# Citrobacter rodentium Intimin (eae)

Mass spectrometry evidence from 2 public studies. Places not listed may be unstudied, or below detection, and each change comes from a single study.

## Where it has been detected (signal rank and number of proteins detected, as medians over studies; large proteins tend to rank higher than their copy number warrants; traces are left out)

• colon epithelium (Mus musculus with Citrobacter rodentium) [#1200 of 6300 (1 study)]

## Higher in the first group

• EpCAM+ colonic epithelial cells sorted from distal colon of C57BL/6 mice; wild-type C. rodentium-attached cells (6 dpi) vs uninfected: 23x (n=3)
• EpCAM+ colonic epithelial cells sorted from distal colon of C57BL/6 mice; CRM12 C. rodentium-attached cells (6 dpi) vs uninfected: 9.3x (n=3)
• EpCAM+ colonic epithelial cells sorted from distal colon of C57BL/6 mice; C. rodentium-attached vs non-attached cells, wild-type infection at 6 dpi: 13x (n=3)
• EpCAM+ colonic epithelial cells sorted from distal colon of C57BL/6 mice; C. rodentium-attached vs non-attached cells, CRM12 infection at 6 dpi: 4.8x (n=3)